== Homo sapiens ZMAT4 Zinc finger matrin-type protein 4 [Q9H898] ==

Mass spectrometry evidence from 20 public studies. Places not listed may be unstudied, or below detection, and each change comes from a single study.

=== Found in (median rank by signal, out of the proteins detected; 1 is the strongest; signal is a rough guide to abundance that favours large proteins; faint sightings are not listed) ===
- 2-cell embryo | #1900 of 6100 (1 study)
- dentate gyrus | #2000 of 4900 (1 study)
- iPSC-derived endothelial cells | #3000 of 6700 (1 study)
- anterior lens capsule | #2900 of 5500 (1 study)
- MAST109 cells | #3800 of 8700 (1 study)
- BE(2)-C cells | #3100 of 5400 (2 studies, 1200 to 5100)
- HUVEC | #3600 of 6000 (1 study)
- NCI-H660 cells | #5300 of 9500 (1 study)
- iPSC-derived midbrain progenitor cells | #4600 of 6700 (1 study)
- SH-SY5Y cells | #5300 of 8700 (1 study)
- KCNR cells | #5300 of 8700 (1 study)
- induced pluripotent stem cells | #5200 of 8000 (5 studies, 4600 to 6600)
- Mast97 cells | #6100 of 8700 (1 study)
- embryoid bodies | #6400 of 9500 (1 study)

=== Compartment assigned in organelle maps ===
- nucleus | NCI-H727 cells

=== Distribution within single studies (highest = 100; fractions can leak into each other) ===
- iPSC-derived endothelial cells 100, HUVEC 96, induced pluripotent stem cells 30

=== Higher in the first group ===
- iPSC-derived endothelial cells (day 21) vs undifferentiated iPSCs — human iPSC-derived endothelial cells vs human induced pluripotent stem cells — 3.5× (n=3)
- day 3 of neuronal differentiation vs undifferentiated iPSCs — human KOLF2.1J iPSCs differentiated into neurons in culture — 2.7× (n=5)
- day 7 of neuronal differentiation vs undifferentiated iPSCs — human KOLF2.1J iPSCs differentiated into neurons in culture — 2.4× (n=5)
- large cell neuroendocrine carcinoma vs adenocarcinoma — early-stage non-small cell lung cancer tumours — 7.4× (n=10)

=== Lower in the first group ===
- embryoid body differentiation vs undifferentiated stem cells — embryoid bodies differentiated from human HS980 embryonic stem cells vs human HS980 embryonic stem cells — 1.5× (n=3)
- Ngn2-induced neurons (18 days) vs hiPSCs — human hiPSC-derived Ngn2-induced neurons vs human hiPSCs — 2.6× (n=2)
- day 17 of differentiation vs day 0 — human induced pluripotent stem cells differentiated into keratinocytes in culture — quantified only in Day 0 (n=5)
- day 4 of differentiation vs day 0 iPSCs — human Ff-I01 iPSCs differentiated into hepatocyte-like cells in 2D culture — 2.3× (n=2)
- day 9 of differentiation vs day 0 iPSCs — human Ff-I01 iPSCs differentiated into hepatocyte-like cells in 2D culture — 2.9× (n=3)
- day 11 of differentiation vs day 0 iPSCs — human Ff-I01 iPSCs differentiated into hepatocyte-like cells in 2D culture — 4.6× (n=3)
- day 13 of differentiation vs day 0 iPSCs — human Ff-I01 iPSCs differentiated into hepatocyte-like cells in 2D culture — 5.6× (n=3)
- day 21 of differentiation vs day 0 iPSCs — human Ff-I01 iPSCs differentiated into hepatocyte-like cells in 2D culture — 14× (n=3)
- ONECUT2 induction with doxycycline vs uninduced — human NCI-H510 small cell lung cancer cells with doxycycline-inducible ONECUT2 — 2.2× (n=4)

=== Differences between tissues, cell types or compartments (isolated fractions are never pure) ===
- HUVECs vs iPSCs — Homo sapiens — 3.2× higher (n=3)

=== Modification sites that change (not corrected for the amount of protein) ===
- S121 phosphorylation (Q9H898): 4 days vs 0 min of differentiation — human pluripotent stem cells differentiating into cerebral organoids — 1.4× lower (n=4)